**Rhbdf2 (Inactive rhomboid protein), Rattus norvegicus**

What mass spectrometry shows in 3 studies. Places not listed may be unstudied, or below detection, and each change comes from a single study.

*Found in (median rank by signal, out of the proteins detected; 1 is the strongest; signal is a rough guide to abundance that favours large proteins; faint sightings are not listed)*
  NR8383 cells  #1700 of 6000 (1 study)
  bone marrow mesenchymal stromal cells  #4100 of 7300 (1 study)
  INS-1E cells  #6200 of 10000 (1 study)

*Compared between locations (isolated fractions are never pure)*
  membrane fraction vs total lysate — Rattus norvegicus INS-1E cells — 1.5× higher (n=3)
  nucleus vs total lysate — Rattus norvegicus INS-1E cells — 2.7× higher (n=3)